Asz1 (Ankyrin repeat, SAM and basic leucine zipper domain-containing protein 1) in Mus musculus [Q8VD46]

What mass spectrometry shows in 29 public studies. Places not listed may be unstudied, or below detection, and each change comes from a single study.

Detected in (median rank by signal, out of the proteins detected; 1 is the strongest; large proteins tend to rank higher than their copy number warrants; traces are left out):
- spermatogonia: no. 860 of 5900 (2 studies, 720 to 1000)
- NSC-34 cells: no. 940 of 6300 (1 study)
- germinal vesicle oocytes: no. 730 of 3800 (2 studies, 500 to 960)
- round spermatids: no. 1100 of 6100 (2 studies, 790 to 1500)
- late 1-cell embryo: no. 1100 of 5200 (2 studies, 820 to 1300)
- full-grown oocytes: no. 850 of 3200 (2 studies, 490 to 1200)
- MII oocytes: no. 1100 of 5200 (3 studies, 650 to 1200)
- oocytes: no. 970 of 2800 (6 studies, 370 to 1800)
- Neuro-2a cells: no. 1600 of 6900 (3 studies, 800 to 2000)
- late 2-cell embryo: no. 1600 of 5200 (2 studies, 1200 to 2000)
- spermatocytes: no. 1800 of 7000 (1 study)
- metaphase II oocytes: no. 1100 of 1600 (1 study)
- testis: no. 2200 of 5900 (7 studies, 1800 to 3400)
- 1-cell embryo: no. 1500 of 2500 (1 study)
- mini-oocytes: no. 2600 of 6000 (1 study)
- morula: no. 2700 of 4300 (2 studies, 2200 to 3100)

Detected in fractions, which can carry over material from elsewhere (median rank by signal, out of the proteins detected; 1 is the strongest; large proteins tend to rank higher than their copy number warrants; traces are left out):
- pachytene/diplotene/diakinesis spermatocytes, chromatin: no. 410 of 2000 (1 study)

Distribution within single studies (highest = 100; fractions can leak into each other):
- MII oocytes 100, late 1-cell embryo 72, late 2-cell embryo 46
- MII oocytes 100, late 1-cell embryo 87, late 2-cell embryo 48, 4-cell embryo 44, down to blastocyst 12

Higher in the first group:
- oocytes isolated from mouse ovaries; postnatal day 10 vs day 5: 2x (n=6)
- sorted male germ cells from mouse testis; zygotene vs leptotene spermatocytes: 2x (n=3)
- sorted male germ cells from mouse testis; early pachytene vs zygotene spermatocytes: 1.5x (n=3)

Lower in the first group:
- mouse oocytes and preimplantation embryos; 8-cell embryo vs 4-cell embryo: 1.6x (n=3)
- blastocysts from C57BL/6J female x PWK/PhJ male mice, cultured in vitro from 8-cell embryos vs full-grown oocytes of C57BL/6J female mice; blastocyst vs full-grown oocyte: quantified only in Full-grown oocyte (n=2)
- cultured early preimplantation embryos of mice; untreated culture for 12 h vs 0 h: 1.7x (n=2)
- mouse oocytes and preimplantation embryos; late 2-cell embryo vs late 1-cell embryo: 1.8x (n=3)
- oocyte-like cells (mini-oocytes) induced in culture from mouse embryonic stem cells vs fully grown oocytes collected from ovaries of mice; 4F mini-oocytes (day 21) vs in vivo fully grown oocytes: 17x (n=3)
- oocyte-like cells (mini-oocytes) induced in culture from mouse embryonic stem cells vs fully grown oocytes collected from ovaries of mice; 8F mini-oocytes (day 21) vs in vivo fully grown oocytes: 23x (n=3)
- sorted male germ cells from mouse testis; round spermatids vs late diplotene spermatocytes: 1.6x (n=3)

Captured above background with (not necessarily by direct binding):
- anti-IgG and anti-ASZ1 immunoprecipitates from adult wild-type mouse testis; ASZ1 pull-down vs IgG control: quantified only in ASZ1 IP (n=2)